Sus scrofa FHL3 (Four and a half LIM domains protein 3)

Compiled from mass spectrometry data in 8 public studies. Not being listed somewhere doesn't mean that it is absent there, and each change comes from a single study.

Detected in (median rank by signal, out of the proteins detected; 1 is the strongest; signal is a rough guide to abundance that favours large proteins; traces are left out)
  skeletal muscle — rank 280 of 1900 (2 studies, 210 to 360)
  longissimus dorsi muscle — rank 490 of 5100 (1 study)
  skeletal muscle — rank 240 of 780 (1 study)
  fermented sausage (Sus scrofa with Lactococcus lactis) — rank 730 of 1900 (1 study)
  vocal fold — rank 720 of 1600 (1 study)
  liver — rank 2900 of 5600 (1 study)
  pancreatic ductal organoids — rank 3900 of 8300 (1 study)

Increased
  6 months vs 0 months old, large-body Lijiang pigs, in longissimus dorsi muscle of large-body Lijiang pigs: 2.4× (n=3)
  6 months vs 0 months old, small-body Lijiang pigs, in longissimus dorsi muscle of small-body Lijiang pigs: 1.9× (n=3)

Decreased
  Duchenne muscular dystrophy model (DMD exon 52 deletion) vs wild type, in skeletal muscle (tibialis cranialis) of 3.5-month-old pigs: 1.7× (n=3)